Homo sapiens FEM1C – Protein fem-1 homolog C

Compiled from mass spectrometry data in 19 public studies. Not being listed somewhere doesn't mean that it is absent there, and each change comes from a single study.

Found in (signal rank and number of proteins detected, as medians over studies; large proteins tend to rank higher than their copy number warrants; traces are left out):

- mesenchymal stem cells | no. 3700 of 6300 (1 study)
- HT-29 cells | no. 4300 of 7500 (1 study)
- SK-MEL-147 cells | no. 5200 of 8000 (1 study)
- HFFF-TERT fibroblasts (Homo sapiens with human cytomegalovirus) | no. 5100 of 7300 (1 study)
- HT-1080 cells | no. 5900 of 8900 (1 study)
- induced pluripotent stem cells | no. 6300 of 9600 (1 study)
- embryoid bodies | no. 6300 of 9500 (1 study)
- HCT116 cells | no. 7300 of 11000 (1 study)

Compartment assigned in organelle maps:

- cytosol, including cytoskeleton | HCC827 cells
- cytosol | HEK293 cells

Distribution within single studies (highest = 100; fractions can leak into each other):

- HCC1954 cells 100, LCC2 cells 44, HCC1569 cells 37, BT-549 cells 33, down to MCF7 cells 25
- MDA-MB-453 cells 100, MDA-MB-468 cells 75, MDA-MB-231 cells 70, BT-549 cells 68, down to HCC1599 cells 57

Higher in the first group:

- human IMR90 lung fibroblasts; 8 uM Bortezomib (4 h) vs untreated, proliferative cells: 1.6× (n=4)
- human IMR90 lung fibroblasts; 8 uM Bortezomib (4 h) vs untreated, senescent cells: 1.6× (n=4)
- human UM-Chor1 chordoma cells expressing Cas9; TBXT-inhibiting DARPin D4 vs control DARPin E3_5, both with non-targeting sgRNA: 5.3× (n=3)
- human UM-Chor1 chordoma cells expressing Cas9; TBXT-inhibiting DARPin D4 vs control DARPin E3_5, both with IGFBP3 knockout: 2.6× (n=3)

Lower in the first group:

- human A431 epidermoid carcinoma cells; gefitinib (48 h) vs untreated, both with BCL6 siRNA: 1.4× (n=3)
- human HCC827 lung adenocarcinoma cells; gefitinib-resistant HCC827/GR vs parental HCC827: quantified only in HCC827 parental (n=3)
- human IMR90 lung fibroblasts; replicative senescent vs proliferative cells: 1.6× (n=4)
- H9 human embryonic stem cells differentiating into induced neurons by NGN2 induction; day 2 vs day 0 of neuronal differentiation: 1.8× (n=2)
- H9 human embryonic stem cells differentiating into induced neurons by NGN2 induction; day 4 vs day 0 of neuronal differentiation: 2.2× (n=2)
- H9 human embryonic stem cells differentiating into induced neurons by NGN2 induction; day 6 vs day 0 of neuronal differentiation: 2.2× (n=2)
- H9 human embryonic stem cells differentiating into induced neurons by NGN2 induction; day 8 vs day 0 of neuronal differentiation: 1.7× (n=2); this study has 2 more such comparisons
- human induced pluripotent stem cells 201B7 vs human dermal fibroblasts HDF1388 in culture; iPSC 201B7 vs parental dermal fibroblasts: 4.6× (n=3)

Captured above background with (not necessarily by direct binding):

- Strep-Tactin pull-downs from human HEK293T cell lysate; ubiquitin pull-down vs empty beads: quantified only in ubiquitin (n=3)
- anti-FLAG/STREP affinity purifications from human HEK293T cells; FLAG-STREP-Elongin-C/MYC-Elongin-B pull-down vs FLAG-STREP empty vector pull-down: quantified only in Elongin-C bait (n=3)